Longissimus dorsi muscle proteins in Holstein Friesian bulls under 125 days of feed restriction versus ad libitum feeding

Young Holstein Friesian bulls were individually fed for 125 days. One group received a restricted allowance meant to give about 0.6 kg of daily gain, and the other had unrestricted access to the same concentrate and silage diet. Longissimus dorsi muscle was sampled at slaughter at the end of this period. Restriction of this kind comes before compensatory growth, the rapid catch-up gain seen when full feeding resumes.

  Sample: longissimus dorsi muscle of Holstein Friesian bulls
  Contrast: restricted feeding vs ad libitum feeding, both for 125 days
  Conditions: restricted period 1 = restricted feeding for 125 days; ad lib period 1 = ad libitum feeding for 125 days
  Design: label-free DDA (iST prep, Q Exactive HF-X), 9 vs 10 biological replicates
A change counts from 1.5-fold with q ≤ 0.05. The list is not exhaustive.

Of 942 proteins tested, 1 was higher and 3 lower in “restricted period 1” than in “ad lib period 1”.

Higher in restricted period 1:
Gene	Protein id	Name	Factor
LAMB1	F1MNT4	Uncharacterized protein	1.6×

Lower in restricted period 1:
Id	Protein id	Description	Factor
SERPINH1	Q2KJH6	Serpin H1	2.2×
Q2KIT0	Q2KIT0	Protein HP-20 homolog	1.8×
TF	G3X6N3	Serotransferrin	1.8×

Serpin H1 (HSP47), a chaperone needed for collagen synthesis, is lower under restriction, which fits slower connective-tissue growth. Serotransferrin and the HP-20 homolog are plasma proteins, so their lower levels may partly reflect blood or interstitial fluid content in the tissue rather than the muscle fibres themselves.